# Acidithiobacillus ferrooxidans ATCC 53993 whole-cell proteins from pooled control and cadmium-exposed cultures (1 to 485 of 971)

Acidithiobacillus ferrooxidans is an acidophilic, autotrophic bacterium that oxidizes ferrous iron and sulfur compounds. It is used in industrial bioleaching, where it tolerates very high heavy-metal concentrations. Cell-free extracts came from cells grown without cadmium, cells adapted to 100 mM cadmium sulfate, and cells given a 60-minute shock in 75 mM cadmium sulfate. The three extracts were labelled with isobaric tags and mixed, so this list describes the combined material rather than any one condition.

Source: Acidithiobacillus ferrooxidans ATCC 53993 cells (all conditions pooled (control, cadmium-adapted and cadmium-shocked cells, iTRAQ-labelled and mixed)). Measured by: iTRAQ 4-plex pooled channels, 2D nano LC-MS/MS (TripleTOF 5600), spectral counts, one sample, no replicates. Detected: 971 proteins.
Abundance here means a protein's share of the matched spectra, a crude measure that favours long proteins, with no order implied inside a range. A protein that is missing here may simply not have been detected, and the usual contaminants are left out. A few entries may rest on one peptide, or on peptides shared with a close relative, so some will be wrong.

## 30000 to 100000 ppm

| Symbol | Description |
| --- | --- |
| groEL | Chaperonin GroEL |

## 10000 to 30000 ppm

| Symbol | Protein name |
| --- | --- |
| cbbL | Ribulose bisphosphate carboxylase large chain |
| Lferr_1035 | Histone family protein DNA-binding protein |
| Lferr_1099 | Alkyl hydroperoxide reductase/ Thiol specific antioxidant/ Mal allergen |
| Lferr_1381 | Microcompartments protein |
| Lferr_2362 | Phosphate-selective porin O and P |
| Lferr_2743 | Rusticyanin |
| Lferr_2852 | Glyceraldehyde-3-phosphate dehydrogenase, type I |
| metE | 5-methyltetrahydropteroyltriglutamate--homocysteine methyltransferase |
| tuf | Elongation factor Tu |

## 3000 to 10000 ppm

| Symbol | Protein name |
| --- | --- |
| ahcY | Adenosylhomocysteinase |
| atpA | ATP synthase subunit alpha |
| atpD | ATP synthase subunit beta |
| cysI | Sulfite reductase [NADPH] hemoprotein beta-component |
| dabA | Probable inorganic carbon transporter subunit DabA |
| dnaK | Chaperone protein DnaK |
| eno | Enolase |
| fusA | Elongation factor G |
| gatB | Aspartyl/glutamyl-tRNA(Asn/Gln) amidotransferase subunit B |
| glyA | Serine hydroxymethyltransferase |
| ilvC | Ketol-acid reductoisomerase (NADP(+)) |
| Lferr_0626 | Glutamine synthetase |
| Lferr_0693 | Phosphoribulokinase |
| Lferr_0806 | Thioredoxin |
| Lferr_0878 | Glutamate synthase (Ferredoxin) |
| Lferr_0972 | Alcohol dehydrogenase GroES domain protein |
| Lferr_1025 | 30S ribosomal protein S1 |
| Lferr_1349 | 6-phosphogluconate dehydrogenase NAD-binding |
| Lferr_1350 | Oxidoreductase alpha (Molybdopterin) subunit |
| Lferr_1357 | Uncharacterized protein |
| Lferr_1364 | Transketolase central region |
| Lferr_1376 | CbbQ/NirQ/NorQ domain protein |
| Lferr_1382 | Microcompartments protein |
| Lferr_1387 | Carboxysome structural protein CsoS2 |
| Lferr_1388 | Ribulose-bisphosphate carboxylase |
| Lferr_1574 | Manganese and iron superoxide dismutase |
| Lferr_1611 | Phosphate-binding protein PstS |
| Lferr_1638 | ATP-dependent chaperone ClpB |
| Lferr_1743 | Heat shock protein Hsp20 |
| Lferr_1790 | Aldehyde dehydrogenase (NAD(+)) |
| Lferr_1865 | Carboxymethylenebutenolidase |
| Lferr_1866 | NADH:flavin oxidoreductase/NADH oxidase |
| Lferr_2229 | FAD-dependent pyridine nucleotide-disulphide oxidoreductase |
| Lferr_2230 | Uncharacterized protein |
| Lferr_2720 | Sulfite reductase |
| Lferr_2748 | Cytochrome c oxidase subunit II |
| Lferr_2849 | Fructose-bisphosphate aldolase, class II, Calvin cycle subtype |
| Lferr_2850 | Pyruvate kinase |
| Lferr_2853 | Transketolase |
| Lferr_2854 | Fructose-1,6-bisphosphatase |
| pgk | Phosphoglycerate kinase |
| pnp | Polyribonucleotide nucleotidyltransferase |
| rplL | Large ribosomal subunit protein bL12 |
| rpoA | DNA-directed RNA polymerase subunit alpha |
| rpoB | DNA-directed RNA polymerase subunit beta |
| rpoC | DNA-directed RNA polymerase subunit beta' |
| rpsG | Small ribosomal subunit protein uS7 |
| tig | Trigger factor |
| tsf | Elongation factor Ts |

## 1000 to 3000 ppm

| Gene name | Description |
| --- | --- |
| acpP | Acyl carrier protein |
| alaS | Alanine--tRNA ligase |
| argG | Argininosuccinate synthase |
| aroB | 3-dehydroquinate synthase |
| aspS | Aspartate--tRNA(Asp/Asn) ligase |
| atpF | ATP synthase subunit b |
| atpG | ATP synthase gamma chain |
| carB | Carbamoyl-phosphate synthase large chain |
| clpX | ATP-dependent Clp protease ATP-binding subunit ClpX |
| dapD | 2,3,4,5-tetrahydropyridine-2,6-dicarboxylate N-succinyltransferase |
| deaD | ATP-dependent RNA helicase DeaD |
| dxs | 1-deoxy-D-xylulose-5-phosphate synthase |
| fbp | Fructose-1,6-bisphosphatase class 1 |
| frr | Ribosome-recycling factor |
| gatA | Glutamyl-tRNA(Gln) amidotransferase subunit A |
| gcvH | Glycine cleavage system H protein |
| glgC | Glucose-1-phosphate adenylyltransferase |
| glyS | Glycine--tRNA ligase beta subunit |
| gmd | GDP-mannose 4,6-dehydratase |
| gpmI | 2,3-bisphosphoglycerate-independent phosphoglycerate mutase |
| groES | Co-chaperonin GroES |
| hfq | RNA-binding protein Hfq |
| hscA | Chaperone protein HscA homolog |
| hslU | ATP-dependent protease ATPase subunit HslU |
| htpG | Chaperone protein HtpG |
| ileS | Isoleucine--tRNA ligase |
| ilvD | Dihydroxy-acid dehydratase |
| infB | Translation initiation factor IF-2 |
| iscS | Cysteine desulfurase IscS |
| ispG | 4-hydroxy-3-methylbut-2-en-1-yl diphosphate synthase (flavodoxin) |
| leuA | 2-isopropylmalate synthase |
| leuB | 3-isopropylmalate dehydrogenase |
| Lferr_0002 | DNA polymerase III subunit beta |
| Lferr_0005 | Uncharacterized protein |
| Lferr_0013 | Site-determining protein |
| Lferr_0025 | Two component, sigma54 specific, transcriptional regulator, Fis family |
| Lferr_0043 | Uncharacterized protein |
| Lferr_0044 | Putative sulfate-binding protein |
| Lferr_0340 | Toluene tolerance family protein |
| Lferr_0374 | Acetyl-CoA carboxylase, biotin carboxylase |
| Lferr_0429 | Uncharacterized protein |
| Lferr_0444 | FAD-dependent pyridine nucleotide-disulphide oxidoreductase |
| Lferr_0475 | 3,4-dihydroxy-2-butanone 4-phosphate synthase |
| Lferr_0482 | OmpA/MotB domain protein |
| Lferr_0532 | Uncharacterized protein |
| Lferr_0537 | Glutaredoxin-family domain protein |
| Lferr_0545 | Thioredoxin reductase |
| Lferr_0554 | NusA antitermination factor |
| Lferr_0571 | Aspartokinase |
| Lferr_0582 | Enoyl-[acyl-carrier-protein] reductase |
| Lferr_0585 | Aconitate hydratase |
| Lferr_0606 | UTP-glucose-1-phosphate uridylyltransferase |
| Lferr_0633 | Homoserine dehydrogenase |
| Lferr_0680 | PpiC-type peptidyl-prolyl cis-trans isomerase |
| Lferr_0688 | PfkB domain protein |
| Lferr_0703 | Branched-chain amino acid aminotransferase |
| Lferr_0753 | Peptidase U62 modulator of DNA gyrase |
| Lferr_0850 | Hydrogen:quinone oxidoreductase |
| Lferr_0877 | Glutamate synthase, small subunit |
| Lferr_0892 | Acetolactate synthase |
| Lferr_0893 | Acetolactate synthase, small subunit |
| Lferr_1018 | D-3-phosphoglycerate dehydrogenase |
| Lferr_1021 | Phospho-2-dehydro-3-deoxyheptonate aldolase |
| Lferr_1157 | Phosphate-specific transport system accessory protein PhoU |
| Lferr_1185 | PhoH family protein |
| Lferr_1261 | TOBE domain protein |
| Lferr_1347 | Heat shock protein Hsp20 |
| Lferr_1363 | Uncharacterized protein |
| Lferr_1374 | Ketose-bisphosphate aldolase class-II |
| Lferr_1375 | von Willebrand factor type A |
| Lferr_1383 | Microcompartments protein |
| Lferr_1431 | Carbonic anhydrase |
| Lferr_1469 | FAD-dependent pyridine nucleotide-disulphide oxidoreductase |
| Lferr_1479 | Fructose-bisphosphate aldolase |
| Lferr_1488 | Catalytic domain of components of various dehydrogenase complexes |
| Lferr_1493 | Phosphoenolpyruvate synthase |
| Lferr_1548 | Aminopeptidase N |
| Lferr_1582 | Malonyl CoA-acyl carrier protein transacylase |
| Lferr_1655 | Peptidyl-prolyl cis-trans isomerase |
| Lferr_1682 | Phage shock protein A, PspA |
| Lferr_1683 | Uncharacterized protein |
| Lferr_1720 | Putative signal-transduction protein with CBS domains |
| Lferr_1721 | O-succinylhomoserine sulfhydrylase |
| Lferr_1773 | Hopanoid biosynthesis associated membrane protein HpnM |
| Lferr_1814 | Ribulose-bisphosphate carboxylase |
| Lferr_1914 | Phospholipase C |
| Lferr_1963 | Phosphoglucomutase/phosphomannomutase alpha/beta/alpha domain I |
| Lferr_2107 | Mercuric reductase |
| Lferr_2159 | Transcriptional regulator, LysR family |
| Lferr_2178 | CoB--CoM heterodisulfide reductase |
| Lferr_2183 | FAD-dependent pyridine nucleotide-disulphide oxidoreductase |
| Lferr_2187 | SirA family protein |
| Lferr_2192 | Cell shape determining protein, MreB/Mrl family |
| Lferr_2227 | Uncharacterized protein |
| Lferr_2263 | Peptidase U62 modulator of DNA gyrase |
| Lferr_2264 | Ribonucleoside-diphosphate reductase |
| Lferr_2287 | ATP-binding protein involved in chromosome partitioning |
| Lferr_2301 | Uncharacterized protein |
| Lferr_2304 | Beta-lactamase domain protein |
| Lferr_2361 | GTP-binding protein TypA |
| Lferr_2436 | Lipoprotein, putative |
| Lferr_2466 | Single-stranded DNA-binding protein |
| Lferr_2469 | Thioredoxin |
| Lferr_2470 | Protease Do |
| Lferr_2525 | Putative serine protein kinase, PrkA |
| Lferr_2573 | Mannose-1-phosphate guanylyltransferase/mannose-6-phosphate isomerase |
| Lferr_2661 | Ribulose-bisphosphate carboxylase |
| Lferr_2674 | Catalytic domain of components of various dehydrogenase complexes |
| Lferr_2675 | Transketolase central region |
| Lferr_2676 | Pyruvate dehydrogenase (Acetyl-transferring) E1 component, alpha subunit |
| Lferr_2706 | Short-chain dehydrogenase/reductase SDR |
| Lferr_2724 | Sulfate adenylyltransferase, large subunit |
| Lferr_2750 | Cytochrome c class I |
| Lferr_2751 | Cytochrome c |
| Lferr_2878 | Phospholipid-binding protein-like protein |
| Lferr_2893 | Glucose-1-phosphate thymidylyltransferase |
| lon | Lon protease |
| lysS | Lysine--tRNA ligase |
| metK | S-adenosylmethionine synthase |
| ndk | Nucleoside diphosphate kinase |
| pcnB | Poly(A) polymerase I |
| pepA | Probable cytosol aminopeptidase |
| pgi | Glucose-6-phosphate isomerase |
| ppc | Phosphoenolpyruvate carboxylase |
| proA | Gamma-glutamyl phosphate reductase |
| proS | Proline--tRNA ligase |
| purA | Adenylosuccinate synthetase |
| pyrG | CTP synthase |
| recA | Protein RecA |
| rho | Transcription termination factor Rho |
| ribH | 6,7-dimethyl-8-ribityllumazine synthase |
| rne | Ribonuclease E |
| rnr | Ribonuclease R |
| rpiA | Ribose-5-phosphate isomerase A |
| rplA | Large ribosomal subunit protein uL1 |
| rplB | Large ribosomal subunit protein uL2 |
| rplC | Large ribosomal subunit protein uL3 |
| rplD | Large ribosomal subunit protein uL4 |
| rplE | 50S ribosomal protein L5 |
| rplF | Large ribosomal subunit protein uL6 |
| rplI | Large ribosomal subunit protein bL9 |
| rplJ | Large ribosomal subunit protein uL10 |
| rplK | Large ribosomal subunit protein uL11 |
| rplN | Large ribosomal subunit protein uL14 |
| rplP | Large ribosomal subunit protein uL16 |
| rplQ | Large ribosomal subunit protein bL17 |
| rplR | Large ribosomal subunit protein uL18 |
| rplS | Large ribosomal subunit protein bL19 |
| rplU | Large ribosomal subunit protein bL21 |
| rplW | Large ribosomal subunit protein uL23 |
| rplY | 50S ribosomal protein L25 |
| rpsB | 30S ribosomal protein S2 |
| rpsC | 30S ribosomal protein S3 |
| rpsD | Small ribosomal subunit protein uS4 |
| rpsE | Small ribosomal subunit protein uS5 |
| rpsF | Small ribosomal subunit protein bS6 |
| rpsH | Small ribosomal subunit protein uS8 |
| rpsK | 30S ribosomal protein S11 |
| rpsM | Small ribosomal subunit protein uS13 |
| rpsQ | Small ribosomal subunit protein uS17 |
| rpsR | 30S ribosomal protein S18 |
| secA | Protein translocase subunit SecA |
| secB | Protein-export protein SecB |
| serC | Phosphoserine aminotransferase |
| sucC | Succinate--CoA ligase [ADP-forming] subunit beta |
| tal | Transaldolase |
| thrS | Threonine--tRNA ligase |
| tolB | Protein TolB |
| trpB | Tryptophan synthase beta chain |
| valS | Valine--tRNA ligase |

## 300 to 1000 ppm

| Gene name | Protein |
| --- | --- |
| accD | Acetyl-coenzyme A carboxylase carboxyl transferase subunit beta |
| acsA | Acetyl-coenzyme A synthetase |
| adk | Adenylate kinase |
| arcB | Ornithine carbamoyltransferase, catabolic |
| argD | Acetylornithine aminotransferase |
| argH | Argininosuccinate lyase |
| argJ | Arginine biosynthesis bifunctional protein ArgJ |
| argS | Arginine--tRNA ligase |
| aroA | 3-phosphoshikimate 1-carboxyvinyltransferase |
| aroC | Chorismate synthase |
| asd | Aspartate-semialdehyde dehydrogenase |
| atpC | ATP synthase epsilon chain |
| carA | Carbamoyl-phosphate synthase small chain |
| clpP | ATP-dependent Clp protease proteolytic subunit |
| cysS | Cysteine--tRNA ligase |
| dapA | 4-hydroxy-tetrahydrodipicolinate synthase |
| dnaJ | Chaperone protein DnaJ |
| dxr | 1-deoxy-D-xylulose 5-phosphate reductoisomerase |
| efp | Elongation factor P |
| fabZ | 3-hydroxyacyl-[acyl-carrier-protein] dehydratase FabZ |
| fmt | Methionyl-tRNA formyltransferase |
| folE2 | GTP cyclohydrolase FolE2 |
| ftsH | ATP-dependent zinc metalloprotease FtsH |
| ftsZ | Cell division protein FtsZ |
| gatC | Aspartyl/glutamyl-tRNA(Asn/Gln) amidotransferase subunit C |
| gfa | Glutathione-dependent formaldehyde-activating enzyme |
| glgB | 1,4-alpha-glucan branching enzyme GlgB |
| glmS | Glutamine--fructose-6-phosphate aminotransferase [isomerizing] |
| glmU | Bifunctional protein GlmU |
| gltX1 | Glutamate--tRNA ligase 1 |
| greA | Transcription elongation factor GreA |
| grpE | Protein GrpE |
| gshB | Glutathione synthetase |
| guaA | GMP synthase [glutamine-hydrolyzing] |
| guaB | Inosine-5'-monophosphate dehydrogenase |
| gyrA | DNA gyrase subunit A |
| gyrB | DNA gyrase subunit B |
| hemC | Porphobilinogen deaminase |
| hemE | Uroporphyrinogen decarboxylase |
| hemL | Glutamate-1-semialdehyde 2,1-aminomutase |
| hisA | 1-(5-phosphoribosyl)-5-[(5-phosphoribosylamino)methylideneamino] imidazole-4-carboxamide isomerase |
| hisD | Histidinol dehydrogenase |
| hisF | Imidazole glycerol phosphate synthase subunit HisF |
| hisG | ATP phosphoribosyltransferase |
| hisS | Histidine--tRNA ligase |
| hldD | ADP-L-glycero-D-manno-heptose-6-epimerase |
| ihfA | Integration host factor subunit alpha |
| ispH | 4-hydroxy-3-methylbut-2-enyl diphosphate reductase |
| kdsA | 2-dehydro-3-deoxyphosphooctonate aldolase |
| leuC | 3-isopropylmalate dehydratase large subunit |
| leuS | Leucine--tRNA ligase |
| Lferr_0037 | ABC transporter related |
| Lferr_0050 | Putative sulfate-binding protein |
| Lferr_0072 | Peptidoglycan-associated lipoprotein |
| Lferr_0076 | Lipopolysaccharide biosynthesis protein |
| Lferr_0099 | Uncharacterized protein |
| Lferr_0210 | Uncharacterized protein |
| Lferr_0313 | FAD linked oxidase domain protein |
| Lferr_0375 | Acetyl-CoA carboxylase, biotin carboxyl carrier protein |
| Lferr_0395 | Uncharacterized protein |
| Lferr_0398 | Glutathione S-transferase domain |
| Lferr_0439 | Pyrroline-5-carboxylate reductase |
| Lferr_0449 | N5-carboxyaminoimidazole ribonucleotide mutase |
| Lferr_0450 | Phosphoribosylaminoimidazole carboxylase, ATPase subunit |
| Lferr_0474 | Riboflavin synthase, alpha subunit |
| Lferr_0533 | Uncharacterized protein |
| Lferr_0552 | ErfK/YbiS/YcfS/YnhG family protein |
| Lferr_0566 | Lactoylglutathione lyase |
| Lferr_0586 | Isocitrate dehydrogenase |
| Lferr_0589 | Succinyl-CoA ligase |
| Lferr_0591 | Nitrogen regulatory protein P-II |
| Lferr_0599 | Amino acid-binding ACT domain protein |
| Lferr_0602 | dTDP-glucose 4,6-dehydratase |
| Lferr_0603 | dTDP-4-dehydrorhamnose reductase |
| Lferr_0620 | NAD(P)H dehydrogenase (quinone) |
| Lferr_0623 | DNA glycosylase/AP lyase, H2TH DNA-binding |
| Lferr_0632 | Aminotransferase class I and II |
| Lferr_0634 | Threonine synthase |
| Lferr_0678 | ATP-dependent Clp protease, ATP-binding subunit clpA |
| Lferr_0681 | DJ-1 family protein |
| Lferr_0685 | Phosphorylase |
| Lferr_0686 | Uncharacterized protein |
| Lferr_0692 | Methylenetetrahydrofolate reductase |
| Lferr_0696 | Sulfate adenylyltransferase., Adenylyl-sulfate kinase |
| Lferr_0706 | Nitrilase/cyanide hydratase and apolipoprotein N-acyltransferase |
| Lferr_0720 | Endoribonuclease L-PSP |
| Lferr_0724 | Protoporphyrinogen oxidase |
| Lferr_0742 | Cold-shock DNA-binding domain protein |
| Lferr_0749 | PhoH family protein |
| Lferr_0751 | CBS domain containing protein |
| Lferr_0754 | Periplasmic solute binding protein |
| Lferr_0759 | Uncharacterized protein |
| Lferr_0809 | Malate dehydrogenase (Oxaloacetate-decarboxylating) (NADP(+)) |
| Lferr_0823 | FeS cluster assembly scaffold IscU |
| Lferr_0824 | Iron-sulfur cluster assembly protein IscA |
| Lferr_0849 | NADH ubiquinone oxidoreductase 20 kDa subunit |
| Lferr_0870 | Threonine dehydratase, biosynthetic |
| Lferr_0871 | Putative transcriptional regulator, ModE family |
| Lferr_0880 | Thymidylate synthase, flavin-dependent |
| Lferr_0983 | FAD-dependent pyridine nucleotide-disulphide oxidoreductase |
| Lferr_1026 | Integration host factor subunit beta |
| Lferr_1036 | Uncharacterized protein |
| Lferr_1061 | Phosphoglucomutase/phosphomannomutase alpha/beta/alpha domain I |
| Lferr_1074 | Dihydrolipoyl dehydrogenase |
| Lferr_1075 | Periplasmic glucan biosynthesis protein MdoG |
| Lferr_1081 | Uncharacterized protein |
| Lferr_1093 | Aminomethyltransferase |
| Lferr_1096 | Glycine dehydrogenase (Decarboxylating) |
| Lferr_1117 | Protease Do |
| Lferr_1129 | RfaE bifunctional protein |
| Lferr_1131 | Hsp33 protein |
| Lferr_1173 | Oxidoreductase domain protein |
| Lferr_1174 | DegT/DnrJ/EryC1/StrS aminotransferase |
| Lferr_1184 | Alkyl hydroperoxide reductase/ Thiol specific antioxidant/ Mal allergen |
| Lferr_1216 | Extracellular solute-binding protein family 1 |
| Lferr_1295 | Uncharacterized protein |
| Lferr_1365 | Transcriptional regulator, IclR family |
| Lferr_1367 | Uncharacterized protein |
| Lferr_1378 | Cobyrinic acid ac-diamide synthase |
| Lferr_1379 | Uncharacterized protein |
| Lferr_1384 | Carboxysome peptide B |
| Lferr_1386 | Carboxysome shell carbonic anhydrase |
| Lferr_1414 | Aldo/keto reductase |
| Lferr_1476 | Alpha-glucan phosphorylase |
| Lferr_1489 | Transketolase central region |
| Lferr_1491 | Alkylhydroperoxidase like protein, AhpD family |
| Lferr_1502 | Amidohydrolase |
| Lferr_1518 | Glyoxalase/bleomycin resistance protein/dioxygenase |
| Lferr_1530 | Uncharacterized protein |
| Lferr_1531 | Uncharacterized protein |
| Lferr_1535 | Short-chain dehydrogenase/reductase SDR |
| Lferr_1537 | Putative pterin-4-alpha-carbinolamine dehydratase |
| Lferr_1554 | Efflux transporter, RND family, MFP subunit |
| Lferr_1555 | RND efflux system, outer membrane lipoprotein, NodT family |
| Lferr_1583 | 3-oxoacyl-(Acyl-carrier-protein) reductase |
| Lferr_1585 | 3-oxoacyl-[acyl-carrier-protein] synthase 2 |
| Lferr_1597 | CBS domain containing membrane protein |
| Lferr_1607 | Uncharacterized protein |
| Lferr_1643 | Polyprenyl synthetase |
| Lferr_1647 | Thioredoxin |
| Lferr_1684 | Uncharacterized protein |
| Lferr_1687 | Aminotransferase class I and II |
| Lferr_1689 | 6-phosphogluconate dehydrogenase, decarboxylating |
| Lferr_1702 | TonB-dependent receptor |
| Lferr_1722 | Amidophosphoribosyltransferase |
| Lferr_1779 | Hopanoid biosynthesis associated radical SAM protein HpnJ |
| Lferr_1801 | Uncharacterized protein |
| Lferr_1854 | Uncharacterized protein |
| Lferr_1879 | Short-chain dehydrogenase/reductase SDR |
| Lferr_1902 | Uncharacterized protein |
| Lferr_1903 | Beta-lactamase domain protein |
| Lferr_1973 | Uncharacterized protein |
| Lferr_1978 | Cyclic nucleotide-binding protein |
| Lferr_1981 | Uncharacterized protein |
| Lferr_1988 | Phosphoribosylformylglycinamidine synthase |
| Lferr_1990 | Adenylosuccinate lyase |
| Lferr_1991 | Uncharacterized protein |
| Lferr_2002 | Transcriptional regulator, ArsR family |
| Lferr_2018 | Ubiquinone biosynthesis hydroxylase, UbiH/UbiF/VisC/COQ6 family |
| Lferr_2020 | Uncharacterized protein |
| Lferr_2166 | Uncharacterized protein |
| Lferr_2184 | Uncharacterized protein |
| Lferr_2188 | Rhodanese domain protein |
| Lferr_2205 | Response regulator receiver protein |
| Lferr_2208 | Roadblock/LC7 family protein |
| Lferr_2215 | Uncharacterized protein |
| Lferr_2223 | Glutathione S-transferase domain |
| Lferr_2228 | SirA family protein |
| Lferr_2251 | NADH-quinone oxidoreductase, chain G |
| Lferr_2288 | Antibiotic biosynthesis monooxygenase |
| Lferr_2299 | Peptidase M3A and M3B thimet/oligopeptidase F |
| Lferr_2365 | Uncharacterized protein |
| Lferr_2429 | NADPH-dependent FMN reductase |
| Lferr_2431 | Cupin 2 conserved barrel domain protein |
| Lferr_2432 | Transglutaminase-like protein protein-like protein |
| Lferr_2439 | Uncharacterized protein |
| Lferr_2454 | Cysteine synthase |
| Lferr_2456 | Band 7 protein |
| Lferr_2461 | 4-alpha-glucanotransferase |
| Lferr_2517 | Polyprenyl synthetase |
| Lferr_2521 | 20S proteasome, A and B subunits |
| Lferr_2527 | Uncharacterized protein |
| Lferr_2538 | Serine-type D-Ala-D-Ala carboxypeptidase |
| Lferr_2544 | Cyclopropane-fatty-acyl-phospholipid synthase |
| Lferr_2565 | Uncharacterized protein |
| Lferr_2567 | Ribonuclease, Rne/Rng family |
| Lferr_2568 | Two component, sigma54 specific, transcriptional regulator, Fis family |
| Lferr_2572 | Probable Fe(2+)-trafficking protein |
| Lferr_2617 | Beta-ketoacyl synthase |
| Lferr_2631 | Putative PTS IIA-like nitrogen-regulatory protein PtsN |
| Lferr_2632 | Sigma 54 modulation protein/ribosomal protein S30EA |
| Lferr_2647 | Glutaredoxin |
| Lferr_2671 | Glutamate/cysteine ligase |
| Lferr_2672 | Citrate synthase |
| Lferr_2700 | Chaperone DnaJ domain protein |
| Lferr_2702 | Phosphoribosyltransferase |
| Lferr_2703 | PHP domain protein |
| Lferr_2709 | Cytochrome c1 |
| Lferr_2710 | ResB family protein |
| Lferr_2722 | Adenylylsulfate reductase, thioredoxin dependent |
| Lferr_2723 | Sulfate adenylyltransferase, small subunit |
| Lferr_2733 | Uncharacterized protein |
| Lferr_2747 | Cytochrome-c oxidase |
| Lferr_2749 | Uncharacterized protein |
| Lferr_2757 | D-isomer specific 2-hydroxyacid dehydrogenase NAD-binding |
| Lferr_2794 | Uncharacterized protein |
| Lferr_2821 | Molybdenum cofactor biosynthesis protein B |
| Lferr_2841 | Transcriptional regulator, BadM/Rrf2 family |
| Lferr_2846 | Anthranilate synthase component I |
| Lferr_2848 | Ribulose-phosphate 3-epimerase |
| Lferr_2891 | Mannose-1-phosphate guanylyltransferase/mannose-6-phosphate isomerase |
| Lferr_2892 | dTDP-4-dehydrorhamnose 3,5-epimerase |
| lipB | Octanoyltransferase |
| lpxD | UDP-3-O-acylglucosamine N-acyltransferase |
| metG | Methionine--tRNA ligase |
| mfd | Transcription-repair-coupling factor |
| mtnA | Methylthioribose-1-phosphate isomerase |
| murA | UDP-N-acetylglucosamine 1-carboxyvinyltransferase |
| murC | UDP-N-acetylmuramate--L-alanine ligase |
| nusG | Transcription termination/antitermination protein NusG |
| panB | 3-methyl-2-oxobutanoate hydroxymethyltransferase |
| pdxH | Pyridoxine/pyridoxamine 5'-phosphate oxidase |
| ppa | Inorganic pyrophosphatase |
| prs | Ribose-phosphate pyrophosphokinase |
| purD | Phosphoribosylamine--glycine ligase |
| purH | Bifunctional purine biosynthesis protein PurH |
| purM | Phosphoribosylformylglycinamidine cyclo-ligase |
| purT | Phosphoribosylglycinamide formyltransferase 2 |
| pyrH | Uridylate kinase |
| rph | Ribonuclease PH |
| rplM | Large ribosomal subunit protein uL13 |
| rplO | Large ribosomal subunit protein uL15 |
| rplT | Large ribosomal subunit protein bL20 |
| rplV | Large ribosomal subunit protein uL22 |
| rpmA | Large ribosomal subunit protein bL27 |
| rpmB | Large ribosomal subunit protein bL28 |
| rpmD | Large ribosomal subunit protein uL30 |
| rpoD | RNA polymerase sigma factor RpoD |
| rpsI | 30S ribosomal protein S9 |
| rpsJ | Small ribosomal subunit protein uS10 |
| rpsL | Small ribosomal subunit protein uS12 |
| rpsO | Small ribosomal subunit protein uS15 |
| rpsP | Small ribosomal subunit protein bS16 |
| rpsS | Small ribosomal subunit protein uS19 |
| rsfS | Ribosomal silencing factor RsfS |
| serS | Serine--tRNA ligase |
| surA | Chaperone SurA |
| thiC | Phosphomethylpyrimidine synthase |
| thiG | Thiazole synthase |
| topA | DNA topoisomerase 1 |
| tpiA | Triosephosphate isomerase |
| trpA | Tryptophan synthase alpha chain |
| trpC | Indole-3-glycerol phosphate synthase |
| ubiE | Ubiquinone/menaquinone biosynthesis C-methyltransferase UbiE |
| ychF | Ribosome-binding ATPase YchF |
| zwf | Glucose-6-phosphate 1-dehydrogenase |

Alongside the chaperonin GroEL and elongation factor Tu, the most abundant proteins include rusticyanin, a copper protein of the iron-oxidation electron transport chain. Carbon fixation is also prominent, with RuBisCO, carboxysome-type microcompartment shell proteins, phosphoribulokinase, transketolase and fructose-bisphosphatase of the Calvin cycle. Because two of the three pooled extracts were cadmium-stressed, stress proteins such as alkyl hydroperoxide reductase and Hsp20 may rank higher than in unstressed cells.